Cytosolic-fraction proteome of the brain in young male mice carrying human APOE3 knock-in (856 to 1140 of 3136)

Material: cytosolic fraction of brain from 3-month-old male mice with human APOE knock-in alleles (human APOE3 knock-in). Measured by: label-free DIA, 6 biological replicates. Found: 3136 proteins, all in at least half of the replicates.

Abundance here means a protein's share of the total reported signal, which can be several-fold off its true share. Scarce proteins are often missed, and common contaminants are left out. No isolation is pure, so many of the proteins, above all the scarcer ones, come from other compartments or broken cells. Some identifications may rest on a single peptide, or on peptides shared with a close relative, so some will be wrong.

856. Putative protein-lysine deacylase ABHD14B (Abhd14b) [160 ppm, known location: cytoplasm and nucleus]
857. Disks large homolog 1 (Dlg1) [160 ppm, known location: cell membrane and basolateral cell membrane]
858. Methionine--tRNA ligase, cytoplasmic (Mars1) [160 ppm, known location: cytoplasm and cytosol]
859. Carbonyl reductase [NADPH] 3 (Cbr3) [160 ppm, known location: cytoplasm]
860. Hepatocyte growth factor-regulated tyrosine kinase substrate (Hgs) [160 ppm, known location: cytoplasm and early endosome membrane]
861. Glutamate--cysteine ligase regulatory subunit (Gclm) [160 ppm]
862. Versican core protein (Vcan) [160 ppm, known location: secreted and extracellular space]
863. Heterogeneous nuclear ribonucleoprotein F (Hnrnpf) [160 ppm, known location: nucleus and nucleoplasm]
864. Transcription intermediary factor 1-beta (Trim28) [160 ppm, known location: nucleus]
865. Calnexin (Canx) [160 ppm, known location: endoplasmic reticulum and mitochondrion]
866. Sodium- and chloride-dependent GABA transporter 3 (Slc6a11) [160 ppm, known location: cell membrane]
867. Histone H2A type 2-C (H2ac20) [160 ppm, seen in 3 of 6, known location: nucleus and chromosome]
868. Arginine--tRNA ligase, cytoplasmic (Rars1) [160 ppm, known location: cytoplasm and cytosol]
869. Oxidoreductase NAD-binding domain-containing protein 1 (Oxnad1) [160 ppm, seen in 3 of 6]
870. Rabphilin-3A (Rph3a) [160 ppm, known location: cytoplasmic vesicle and secretory vesicle]
871. COP9 signalosome complex subunit 7a (Cops7a) [160 ppm, known location: cytoplasm and nucleus]
872. Aminoacyl tRNA synthase complex-interacting multifunctional protein 1 (Aimp1) [160 ppm, known location: nucleus and cytoplasm]
873. Tumor protein D54 (Tpd52l2) [160 ppm]
874. Adenosine kinase (Adk) [160 ppm, known location: nucleus and cytoplasm]
875. 3-hydroxyisobutyrate dehydrogenase, mitochondrial (Hibadh) [160 ppm, known location: mitochondrion]
876. Small ribosomal subunit protein uS12 (Rps23) [160 ppm, known location: cytoplasm and cytosol]
877. Large ribosomal subunit protein uL6 (Rpl9) [160 ppm, known location: cytoplasm]
878. Excitatory amino acid transporter 1 (Slc1a3) [160 ppm, known location: cell membrane]
879. Eukaryotic translation initiation factor 3 subunit B (Eif3b) [160 ppm, known location: cytoplasm and stress granule]
880. Serine/threonine-protein kinase 32C (Stk32c) [160 ppm]
881. Serine/threonine-protein phosphatase 2A 56 kDa regulatory subunit epsilon isoform (Ppp2r5e) [160 ppm, known location: cytoplasm]
882. Ethanolamine-phosphate cytidylyltransferase (Pcyt2) [160 ppm]
883. Adenylosuccinate lyase (Adsl) [160 ppm]
884. 26S proteasome non-ATPase regulatory subunit 6 (Psmd6) [160 ppm]
885. Inositol polyphosphate 1-phosphatase (Inpp1) [160 ppm]
886. Casein kinase II subunit beta (Csnk2b) [160 ppm, known location: nucleus]
887. ADP-ribosylation factor 6 (Arf6) [150 ppm, known location: cytoplasm and cytosol]
888. Microtubule-associated protein 4 (Map4) [150 ppm, known location: cytoplasm and cytoskeleton]
889. Syntaxin-1A (Stx1a) [150 ppm, known location: cytoplasmic vesicle and secretory vesicle]
890. Heterogeneous nuclear ribonucleoprotein Q (Syncrip) [150 ppm, known location: nucleus and nucleoplasm]
891. PITH domain-containing protein 1 (Pithd1) [150 ppm, known location: cytoplasm]
892. Calcium-dependent secretion activator 2 (Cadps2) [150 ppm, known location: cytoplasmic vesicle membrane and synapse]
893. Vesicle-associated membrane protein-associated protein B (Vapb) [150 ppm, known location: endoplasmic reticulum]
894. Drebrin-like protein (Dbnl) [150 ppm, known location: cytoplasm and cytoskeleton]
895. Acyl-protein thioesterase 1 (Lypla1) [150 ppm, known location: cytoplasm and cell membrane]
896. Calsyntenin-1 (Clstn1) [150 ppm, known location: postsynaptic cell membrane and endoplasmic reticulum]
897. Ran-binding protein 3 (Ranbp3) [150 ppm, known location: cytoplasm and nucleus]
898. Cysteine and histidine-rich domain-containing protein 1 (Chordc1) [150 ppm]
899. Tripartite motif-containing protein 2 (Trim2) [150 ppm, known location: cytoplasm]
900. Prostamide/prostaglandin F synthase (Prxl2b) [150 ppm, known location: cytoplasm and cytosol]
901. 26S proteasome non-ATPase regulatory subunit 8 (Psmd8) [150 ppm]
902. O-phosphoseryl-tRNA(Sec) selenium transferase (Sepsecs) [150 ppm, seen in 3 of 6, known location: cytoplasm]
903. Beta-adrenergic receptor kinase 1 (Grk2) [150 ppm, known location: cytoplasm and cell membrane]
904. Proteasome subunit beta type-3 (Psmb3) [150 ppm, known location: cytoplasm and nucleus]
905. NIF3-like protein 1 (Nif3l1) [150 ppm, known location: cytoplasm and nucleus]
906. Glucosamine-6-phosphate deaminase 1 (Gnpda1) [150 ppm, known location: cytoplasm]
907. Huntingtin (Htt) [150 ppm, known location: cytoplasm and nucleus]
908. Kelch repeat and BTB domain-containing protein 11 (Kbtbd11) [150 ppm]
909. Heterogeneous nuclear ribonucleoprotein A1 (Hnrnpa1) [150 ppm, known location: nucleus and cytoplasm]
910. SH3 domain-binding glutamic acid-rich-like protein 3 (Sh3bgrl3) [150 ppm, known location: cytoplasm and cytosol]
911. Diphosphoinositol polyphosphate phosphohydrolase 3-alpha (Nudt10) [150 ppm, known location: cytoplasm]
912. Large ribosomal subunit protein eL32 (Rpl32) [150 ppm, known location: cytoplasm]
913. Immunity-related GTPase family Q protein (Irgq) [150 ppm, known location: lysosome and cytoplasmic vesicle]
914. Vacuolar protein sorting-associated protein 29 (Vps29) [150 ppm, known location: cytoplasm and membrane]
915. Neurocalcin-delta (Ncald) [150 ppm]
916. Arf-GAP with GTPase, ANK repeat and PH domain-containing protein 3 (Agap3) [150 ppm, known location: cytoplasm]
917. Arfaptin-1 (Arfip1) [150 ppm, known location: Golgi]
918. Lon protease homolog, mitochondrial (Lonp1) [150 ppm, known location: mitochondrion]
919. Inosine triphosphate pyrophosphatase (Itpa) [150 ppm, known location: cytoplasm]
920. Ubiquitin-conjugating enzyme E2 variant 1 (Ube2v1) [150 ppm, seen in 4 of 6, known location: nucleus]
921. Growth factor receptor-bound protein 2 (Grb2) [150 ppm, known location: nucleus and cytoplasm]
922. Tropomodulin-2 (Tmod2) [150 ppm, known location: cytoplasm and cytoskeleton]
923. N-acetylneuraminate-9-phosphate synthase (Nans) [150 ppm, known location: cytoplasm]
924. Sorbitol dehydrogenase (Sord) [150 ppm, known location: mitochondrion and cell projection]
925. Amino acid transporter heavy chain SLC3A2 (Slc3a2) [150 ppm, known location: apical cell membrane and cell membrane]
926. SH3 domain-binding glutamic acid-rich-like protein 2 (Sh3bgrl2) [150 ppm, known location: nucleus]
927. Phosphofurin acidic cluster sorting protein 1 (Pacs1) [150 ppm, known location: Golgi]
928. Large ribosomal subunit protein eL15 (Rpl15) [150 ppm, known location: cytoplasm]
929. N-terminal EF-hand calcium-binding protein 2 (Necab2) [150 ppm, known location: cytoplasm and cell projection]
930. Sorcin (Sri) [150 ppm, known location: cytoplasm and sarcoplasmic reticulum membrane]
931. Serine/arginine-rich splicing factor 3 (Srsf3) [150 ppm, known location: nucleus and cytoplasm]
932. GDP-L-fucose synthase (Gfus) [150 ppm]
933. Alpha-crystallin B chain (Cryab) [150 ppm, known location: cytoplasm and cytosol]
934. Late secretory pathway protein AVL9 homolog (Avl9) [150 ppm, known location: recycling endosome and membrane]
935. Lysine--tRNA ligase (Kars1) [150 ppm, known location: cytoplasm and cytosol]
936. Triokinase/FMN cyclase (Tkfc) [150 ppm]
937. Calcium/calmodulin-dependent protein kinase type IV (Camk4) [150 ppm, known location: cytoplasm and nucleus]
938. Calcium/calmodulin-dependent protein kinase type II subunit beta (Camk2b) [150 ppm, known location: cytoplasm and cytoskeleton]
939. Ras-related protein Rab-3D (Rab3d) [150 ppm, seen in 3 of 6, known location: cell membrane]
940. Apolipoprotein E (Apoe) [150 ppm, known location: secreted and extracellular space]
941. Eukaryotic translation initiation factor 5 (Eif5) [150 ppm, known location: cytoplasm]
942. Guanine nucleotide-binding protein-like 1 (Gnl1) [150 ppm]
943. Protein adenylyltransferase SelO, mitochondrial (Selenoo) [150 ppm, known location: mitochondrion]
944. Small ribosomal subunit protein uS5 (Rps2) [140 ppm, known location: cytoplasm and nucleus]
945. Paralemmin-1 (Palm) [140 ppm, known location: cell membrane and cell projection]
946. Quinone oxidoreductase (Cryz) [140 ppm, known location: cytoplasm]
947. Neurofibromin (Nf1) [140 ppm, known location: nucleus and nucleolus]
948. Phosphoribosylformylglycinamidine synthase (Pfas) [140 ppm, known location: cytoplasm]
949. Plasma membrane calcium-transporting ATPase 2 (Atp2b2) [140 ppm, known location: cell membrane and apical cell membrane]
950. Large ribosomal subunit protein uL13 (Rpl13a) [140 ppm, known location: cytoplasm]
951. Large ribosomal subunit protein uL10 (Rplp0) [140 ppm, known location: nucleus and cytoplasm]
952. Transportin-2 (Tnpo2) [140 ppm, known location: cytoplasm and nucleus]
953. Nuclear migration protein nudC (Nudc) [140 ppm, known location: cytoplasm and cytoskeleton]
954. F-box only protein 22 (Fbxo22) [140 ppm, known location: cytoplasm and myofibril]
955. Tripeptidyl-peptidase 2 (Tpp2) [140 ppm, known location: cytoplasm and nucleus]
956. Vinculin (Vcl) [140 ppm, known location: cell membrane and cell junction]
957. Protein farnesyltransferase subunit beta (Fntb) [140 ppm]
958. Septin-8 (Septin8) [140 ppm, known location: cytoplasm and cytoskeleton]
959. Calpain small subunit 1 (Capns1) [140 ppm, known location: cytoplasm and cell membrane]
960. 26S proteasome non-ATPase regulatory subunit 11 (Psmd11) [140 ppm]
961. Isochorismatase domain-containing protein 1 (Isoc1) [140 ppm]
962. Glycogen synthase kinase-3 beta (Gsk3b) [140 ppm, known location: cytoplasm and nucleus]
963. MYG1 exonuclease (Myg1) [140 ppm, known location: nucleus and nucleoplasm]
964. Adapter Sh3bgrl (Sh3bgrl) [140 ppm, known location: cytoplasm and cytosol]
965. Pyruvate dehydrogenase protein X component, mitochondrial (Pdhx) [140 ppm, known location: mitochondrion]
966. Myosin regulatory light chain 12B (Myl12b) [140 ppm]
967. Glucosidase 2 subunit beta (Prkcsh) [140 ppm, known location: endoplasmic reticulum]
968. Programmed cell death 6-interacting protein (Pdcd6ip) [140 ppm, known location: cytoplasm and cytosol]
969. LIM zinc-binding domain-containing Nebulette (Nebl) [140 ppm, known location: cytoplasm]
970. Calpain-2 catalytic subunit (Capn2) [140 ppm, known location: cytoplasm and cell membrane]
971. Pregnancy zone protein (Pzp) [140 ppm, known location: secreted]
972. Adenine phosphoribosyltransferase (Aprt) [140 ppm, known location: cytoplasm]
973. Hippocalcin-like protein 4 (Hpcal4) [140 ppm]
974. Histone H1.4 (H1-4) [140 ppm, known location: nucleus and chromosome]
975. Annexin A3 (Anxa3) [140 ppm]
976. Arylsulfatase B (Arsb) [140 ppm, known location: lysosome and cell surface]
977. Peptidyl-prolyl cis-trans isomerase B (Ppib) [140 ppm, known location: endoplasmic reticulum and melanosome]
978. Phosphoacetylglucosamine mutase (Pgm3) [140 ppm]
979. Ferrochelatase, mitochondrial (Fech) [140 ppm, known location: mitochondrion]
980. Glycylpeptide N-tetradecanoyltransferase 1 (Nmt1) [140 ppm, known location: cytoplasm and cytosol]
981. Trafficking protein particle complex subunit 3 (Trappc3) [140 ppm, known location: Golgi and endoplasmic reticulum]
982. Synaptobrevin homolog YKT6 (Ykt6) [140 ppm, known location: cytoplasm and cytosol]
983. Xaa-Pro dipeptidase (Pepd) [140 ppm]
984. Small ribosomal subunit protein eS4 (Rps4x) [140 ppm, known location: cytoplasm and nucleus]
985. Guanine nucleotide-binding protein subunit beta-5 (Gnb5) [140 ppm, known location: membrane]
986. ATP synthase mitochondrial F1 complex assembly factor 1 (Atpaf1) [140 ppm, known location: mitochondrion]
987. Isopentenyl-diphosphate Delta-isomerase 1 (Idi1) [140 ppm, known location: peroxisome]
988. CAP-Gly domain-containing linker protein 2 (Clip2) [140 ppm, known location: cytoplasm and cytoskeleton]
989. Probable ATP-dependent RNA helicase DDX17 (Ddx17) [140 ppm, known location: nucleus and nucleolus]
990. Aminoacylase-1 (Acy1) [140 ppm, known location: cytoplasm]
991. Neurobeachin (Nbea) [140 ppm, known location: membrane and endomembrane system]
992. Transcription elongation factor A protein-like 5 (Tceal5) [140 ppm, known location: nucleus]
993. Glutathione S-transferase Mu 7 (Gstm7) [140 ppm, known location: cytoplasm]
994. Complexin-2 (Cplx2) [140 ppm, known location: cytoplasm and cytosol]
995. Ubiquitin-conjugating enzyme E2 K (Ube2k) [140 ppm, known location: cytoplasm]
996. WD repeat-containing protein 13 (Wdr13) [140 ppm, known location: nucleus]
997. Calcium/calmodulin-dependent protein kinase type 1D (Camk1d) [140 ppm, known location: cytoplasm and nucleus]
998. Alpha-1-antitrypsin 1-1 (Serpina1a) [140 ppm, seen in 3 of 6, known location: secreted]
999. S-methyl-5'-thioadenosine phosphorylase (Mtap) [140 ppm, known location: cytoplasm and nucleus]
1000. Small glutamine-rich tetratricopeptide repeat-containing protein beta (Sgtb) [140 ppm]
1001. Nuclear receptor coactivator 7 (Ncoa7) [140 ppm, known location: nucleus]
1002. Hemoglobin subunit beta-2 (Hbb-b2) [140 ppm]
1003. Serine/threonine-protein phosphatase 2A 55 kDa regulatory subunit B delta isoform (Ppp2r2d) [130 ppm, known location: cytoplasm]
1004. Valine--tRNA ligase (Vars1) [130 ppm]
1005. Putative hydrolase DDAH2 (Ddah2) [130 ppm, known location: cytoplasm and mitochondrion]
1006. Striatin (Strn) [130 ppm, known location: cytoplasm and membrane]
1007. Ketosamine-3-kinase (Fn3krp) [130 ppm]
1008. Clathrin light chain B (Cltb) [130 ppm, known location: cytoplasmic vesicle membrane and membrane]
1009. Dipeptidyl peptidase 3 (Dpp3) [130 ppm, known location: cytoplasm and cytosol]
1010. Glutamate decarboxylase 2 (Gad2) [130 ppm, known location: cytoplasm and cytosol]
1011. Rap1 GTPase-activating protein 2 (Rap1gap2) [130 ppm, known location: cytoplasm]
1012. Ubiquitin domain-containing protein UBFD1 (Ubfd1) [130 ppm]
1013. Large ribosomal subunit protein eL30 (Rpl30) [130 ppm, known location: cytoplasm]
1014. Ubiquitin carboxyl-terminal hydrolase 9X (Usp9x) [130 ppm, known location: cytoplasm and cytosol]
1015. RWD domain-containing protein 1 (Rwdd1) [130 ppm]
1016. Tripartite motif-containing protein 3 (Trim3) [130 ppm, known location: cytoplasm and early endosome]
1017. Small ribosomal subunit protein uS10 (Rps20) [130 ppm, known location: cytoplasm]
1018. Eukaryotic translation initiation factor 3 subunit C (Eif3c) [130 ppm, known location: cytoplasm]
1019. Ataxin-10 (Atxn10) [130 ppm, known location: cytoplasm and perinuclear region]
1020. Propionyl-CoA carboxylase beta chain, mitochondrial (Pccb) [130 ppm, known location: mitochondrion]
1021. Exportin-1 (Xpo1) [130 ppm, known location: cytoplasm and nucleus]
1022. Cullin-3 (Cul3) [130 ppm, known location: nucleus and Golgi]
1023. 3-hydroxyisobutyryl-CoA hydrolase, mitochondrial (Hibch) [130 ppm, known location: mitochondrion]
1024. Malignant T-cell-amplified sequence 1 (Mcts1) [130 ppm, known location: cytoplasm]
1025. WD repeat-containing protein 7 (Wdr7) [130 ppm]
1026. EARP and GARP complex-interacting protein 1 (Eipr1) [130 ppm, known location: Golgi]
1027. Pre-rRNA-processing protein TSR2 homolog (Tsr2) [130 ppm]
1028. N-acetyl-D-glucosamine kinase (Nagk) [130 ppm]
1029. Protein kinase C gamma type (Prkcg) [130 ppm, known location: cytoplasm and perinuclear region]
1030. Beta-enolase (Eno3) [130 ppm, known location: cytoplasm]
1031. Sodium- and chloride-dependent GABA transporter 1 (Slc6a1) [130 ppm, known location: cell membrane and presynapse]
1032. 6-pyruvoyl tetrahydrobiopterin synthase (Pts) [130 ppm]
1033. Alpha-soluble NSF attachment protein (Napa) [130 ppm, known location: cell membrane]
1034. von Willebrand factor A domain-containing protein 5A (Vwa5a) [130 ppm]
1035. Striatin-4 (Strn4) [130 ppm, known location: cytoplasm and membrane]
1036. Septin-9 (Septin9) [130 ppm, known location: cytoplasm and cytoskeleton]
1037. Branched-chain-amino-acid aminotransferase, mitochondrial (Bcat2) [130 ppm, known location: mitochondrion]
1038. CUGBP Elav-like family member 2 (Celf2) [130 ppm, known location: nucleus and cytoplasm]
1039. Serine hydrolase RBBP9 (Rbbp9) [130 ppm]
1040. Phosphatidylinositol 5-phosphate 4-kinase type-2 alpha (Pip4k2a) [130 ppm, known location: cell membrane and nucleus]
1041. Small ribosomal subunit protein eS12 (Rps12) [130 ppm, known location: nucleus and nucleolus]
1042. Protein lin-7 homolog A (Lin7a) [130 ppm, known location: cell membrane and basolateral cell membrane]
1043. Large ribosomal subunit protein uL14 (Rpl23) [130 ppm, known location: cytoplasm]
1044. GTP-binding protein Di-Ras1 (Diras1) [130 ppm, known location: cell membrane]
1045. Large ribosomal subunit protein eL20 (Rpl18a) [130 ppm, known location: cytoplasm]
1046. WD repeat-containing protein 37 (Wdr37) [130 ppm, known location: cytoplasm and nucleus]
1047. Histone-binding protein RBBP4 (Rbbp4) [130 ppm, known location: nucleus and chromosome]
1048. Protein kinase C epsilon type (Prkce) [130 ppm, known location: cytoplasm and cytoskeleton]
1049. Neuronal membrane glycoprotein M6-b (Gpm6b) [130 ppm, known location: membrane and cell membrane]
1050. Adenylate kinase 4, mitochondrial (Ak4) [130 ppm, known location: mitochondrion]
1051. WAS/WASL-interacting protein family member 3 (Wipf3) [130 ppm, known location: cytoplasm]
1052. Small ribosomal subunit protein eS19 (Rps19) [130 ppm, known location: cytoplasm and nucleus]
1053. NEDD8-activating enzyme E1 catalytic subunit (Uba3) [130 ppm]
1054. ADP/ATP translocase 1 (Slc25a4) [130 ppm, known location: mitochondrion and membrane]
1055. 26S proteasome non-ATPase regulatory subunit 7 (Psmd7) [130 ppm]
1056. WD repeat-containing protein 54 (Wdr54) [130 ppm, known location: vesicle and cytoplasm]
1057. Methylmalonyl-CoA mutase, mitochondrial (Mmut) [130 ppm, known location: mitochondrion and cytoplasm]
1058. Fibroblast growth factor 12 (Fgf12) [130 ppm, known location: nucleus]
1059. Stromal membrane-associated protein 2 (Smap2) [130 ppm, known location: cytoplasm]
1060. Adipose-secreted signaling protein (Adissp) [130 ppm, known location: secreted]
1061. Prostaglandin reductase 2 (Ptgr2) [130 ppm, known location: cytoplasm]
1062. RAB11-binding protein RELCH (Relch) [130 ppm, known location: recycling endosome and Golgi]
1063. ARF GTPase-activating protein GIT1 (Git1) [130 ppm, known location: cytoplasm and presynapse]
1064. Polyadenylate-binding protein-interacting protein 1 (Paip1) [130 ppm, known location: cytoplasm]
1065. Inositol-trisphosphate 3-kinase A (Itpka) [120 ppm, known location: cytoplasm and cytoskeleton]
1066. Programmed cell death protein 10 (Pdcd10) [120 ppm, known location: cytoplasm and Golgi]
1067. Glucosamine-6-phosphate deaminase 2 (Gnpda2) [120 ppm, known location: cytoplasm]
1068. Proteasome activator complex subunit 1 (Psme1) [120 ppm]
1069. MAGUK p55 subfamily member 2 (Mpp2) [120 ppm, known location: cell projection and dendrite]
1070. Tubulin-specific chaperone D (Tbcd) [120 ppm, known location: cell junction and tight junction]
1071. Ras-related protein Rab-18 (Rab18) [120 ppm, known location: endoplasmic reticulum and Golgi]
1072. ADP-ribosylation factor-like protein 8A (Arl8a) [120 ppm, known location: late endosome membrane and lysosome]
1073. Cytoglobin (Cygb) [120 ppm, known location: cytoplasm and nucleus]
1074. Asparagine synthetase [glutamine-hydrolyzing] (Asns) [120 ppm]
1075. Kinesin-like protein KIF2A (Kif2a) [120 ppm, known location: cytoplasm and cytoskeleton]
1076. Glutathione peroxidase 1 (Gpx1) [120 ppm, known location: cytoplasm and mitochondrion]
1077. Farnesyl pyrophosphate synthase (Fdps) [120 ppm, known location: cytoplasm]
1078. Propionyl-CoA carboxylase alpha chain, mitochondrial (Pcca) [120 ppm, known location: mitochondrion]
1079. MAP kinase-activating death domain protein (Madd) [120 ppm, known location: cell membrane and cytoplasm]
1080. Heterogeneous nuclear ribonucleoprotein H2 (Hnrnph2) [120 ppm, known location: nucleus and nucleoplasm]
1081. Serine/threonine-protein kinase OSR1 (Oxsr1) [120 ppm, known location: cytoplasm]
1082. Atlastin-1 (Atl1) [120 ppm, known location: endoplasmic reticulum and Golgi]
1083. Phosphatidylinositol-binding clathrin assembly protein (Picalm) [120 ppm, known location: cell membrane and membrane]
1084. Cysteine--tRNA ligase, cytoplasmic (Cars1) [120 ppm, known location: cytoplasm]
1085. Protein NDRG3 (Ndrg3) [120 ppm]
1086. Early endosome antigen 1 (Eea1) [120 ppm, known location: cytoplasm and early endosome membrane]
1087. Target of Myb1 membrane trafficking protein (Tom1) [120 ppm, known location: cytoplasm and endosome membrane]
1088. Transportin-3 (Tnpo3) [120 ppm, known location: nucleus and cytoplasm]
1089. V-type proton ATPase subunit S1 (Atp6ap1) [120 ppm, seen in 3 of 6, known location: endoplasmic reticulum and cytoplasmic vesicle]
1090. NCK-interacting protein with SH3 domain (Nckipsd) [120 ppm, known location: nucleus]
1091. AP-3 complex subunit mu-2 (Ap3m2) [120 ppm, known location: Golgi and cytoplasmic vesicle membrane]
1092. Long-chain-fatty-acid--CoA ligase 6 (Acsl6) [120 ppm, known location: mitochondrion and peroxisome]
1093. Peptidyl-prolyl cis-trans isomerase NIMA-interacting 1 (Pin1) [120 ppm, known location: nucleus and cytoplasm]
1094. Leucine--tRNA ligase, cytoplasmic (Lars1) [120 ppm, known location: cytoplasm]
1095. Ganglioside-induced differentiation-associated protein 1-like 1 (Gdap1l1) [120 ppm]
1096. Heterogeneous nuclear ribonucleoprotein D-like (Hnrnpdl) [120 ppm, known location: nucleus and cytoplasm]
1097. Echinoderm microtubule-associated protein-like 1 (Eml1) [120 ppm, known location: cytoplasm and perinuclear region]
1098. Phosphatidylethanolamine-binding protein 2 (Pbp2) [120 ppm, known location: cytoplasm]
1099. Retinol-binding protein 1 (Rbp1) [120 ppm, known location: cytoplasm and lipid droplet]
1100. Actin nucleation-promoting factor WASL (Wasl) [120 ppm, known location: cytoplasm and cytoskeleton]
1101. Pyridoxine-5'-phosphate oxidase (Pnpo) [120 ppm]
1102. Ubiquitin recognition factor in ER-associated degradation protein 1 (Ufd1) [120 ppm, known location: nucleus and cytoplasm]
1103. Gamma-synuclein (Sncg) [120 ppm, known location: cytoplasm and perinuclear region]
1104. Huntingtin-interacting protein 1-related protein (Hip1r) [120 ppm, known location: cytoplasm and perinuclear region]
1105. Liprin-alpha-3 (Ppfia3) [120 ppm, known location: cytoplasm and cytoplasmic vesicle]
1106. Epidermal growth factor receptor substrate 15-like 1 (Eps15l1) [120 ppm, known location: cell membrane and nucleus]
1107. Microtubule-associated protein RP/EB family member 1 (Mapre1) [120 ppm, known location: cytoplasm and cytoskeleton]
1108. Pyridoxal phosphate homeostasis protein (Plpbp) [120 ppm]
1109. Mannose-1-phosphate guanylyltransferase catalytic subunit beta (Gmppb) [120 ppm, known location: cytoplasm]
1110. Protein kinase C beta type (Prkcb) [120 ppm, known location: cytoplasm and nucleus]
1111. Splicing factor 1 (Sf1) [120 ppm, known location: nucleus]
1112. Protein CDV3 (Cdv3) [120 ppm, known location: cytoplasm]
1113. Serine/threonine-protein phosphatase 2B catalytic subunit gamma isoform (Ppp3cc) [120 ppm, known location: mitochondrion]
1114. Cell cycle and apoptosis regulator protein 2 (Ccar2) [120 ppm, known location: nucleus and cytoplasm]
1115. Prefoldin subunit 2 (Pfdn2) [120 ppm, known location: nucleus and cytoplasm]
1116. Pterin-4-alpha-carbinolamine dehydratase (Pcbd1) [120 ppm, known location: cytoplasm and nucleus]
1117. Complement component 1 Q subcomponent-binding protein, mitochondrial (C1qbp) [120 ppm, known location: mitochondrion and nucleus]
1118. TBC1 domain family member 24 (Tbc1d24) [120 ppm, known location: cell membrane and cytoplasm]
1119. Protein transport protein Sec23A (Sec23a) [120 ppm, known location: cytoplasmic vesicle and copii-coated vesicle membrane]
1120. Alpha-actinin-4 (Actn4) [120 ppm, known location: nucleus and cytoplasm]
1121. Jupiter microtubule associated homolog 1 (Jpt1) [120 ppm, known location: nucleus and cytoplasm]
1122. Cytochrome b5 type B (Cyb5b) [120 ppm, known location: mitochondrion]
1123. Glutamine amidotransferase-like class 1 domain-containing protein 1 (Gatd1) [120 ppm, known location: secreted and early endosome]
1124. Calponin-3 (Cnn3) [120 ppm]
1125. Cysteine-rich protein 2 (Crip2) [120 ppm]
1126. Protein S100-A1 (S100a1) [120 ppm, known location: cytoplasm and sarcoplasmic reticulum]
1127. Aldo-keto reductase family 1 member B7 (Akr1b7) [120 ppm, known location: cytoplasm]
1128. Developmentally-regulated GTP-binding protein 2 (Drg2) [120 ppm, known location: nucleus and cytoplasm]
1129. Coatomer subunit alpha (Copa) [120 ppm, known location: cytoplasm and Golgi]
1130. Serine/threonine-protein kinase PAK 2 (Pak2) [120 ppm, known location: cytoplasm and nucleus]
1131. Glutamine--tRNA ligase (Qars1) [120 ppm, known location: cytoplasm and cytosol]
1132. Kinesin-1 heavy chain (Kif5b) [110 ppm, known location: cytoplasm and cytoskeleton]
1133. CAP-Gly domain-containing linker protein 1 (Clip1) [110 ppm, known location: cytoplasm and cytoskeleton]
1134. Solute carrier family 12 member 5 (Slc12a5) [110 ppm, known location: cell membrane and cell projection]
1135. Peptidyl-prolyl cis-trans isomerase FKBP3 (Fkbp3) [110 ppm, known location: nucleus]
1136. Adenosine 5'-monophosphoramidase HINT2 (Hint2) [110 ppm, known location: mitochondrion]
1137. m7GpppX diphosphatase (Dcps) [110 ppm, known location: cytoplasm and nucleus]
1138. Guanylate cyclase soluble subunit beta-1 (Gucy1b1) [110 ppm, known location: cytoplasm]
1139. Coatomer subunit beta (Copb1) [110 ppm, known location: cytoplasm and Golgi]
1140. Protein arginine N-methyltransferase 5 (Prmt5) [110 ppm, known location: cytoplasm and nucleus]